Uncharacterized protein (BAIAP2L1) in Gallus gallus [E1C7T9]

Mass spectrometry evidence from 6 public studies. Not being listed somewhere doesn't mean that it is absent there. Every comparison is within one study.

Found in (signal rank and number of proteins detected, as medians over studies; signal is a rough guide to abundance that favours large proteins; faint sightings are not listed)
* embryonic fibroblasts [no. 910 of 2300 (1 study)]
* liver [no. 1500 of 5300 (1 study)]
* brain [no. 2000 of 6300 (1 study)]
* midbrain [no. 3100 of 5800 (1 study)]
* chondrogenic micromass culture [no. 3800 of 5900 (1 study)]

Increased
* chondrogenic micromass cultures from chicken embryonic limb bud chondroprogenitor cells; day 15 vs day 1 of chondrogenic culture: 3.9× (n=3)
* chondrogenic micromass cultures from chicken embryonic limb bud chondroprogenitor cells; day 6 vs day 1 of chondrogenic culture: 1.9× (n=3)

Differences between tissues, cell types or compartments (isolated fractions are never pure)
* Gallus gallus embryo cells; migrasomes (collagen) vs cell body: 2.1× lower (n=3)
* Gallus gallus embryo cells; migrasomes (trypsin) vs cell body: 2.2× lower (n=2)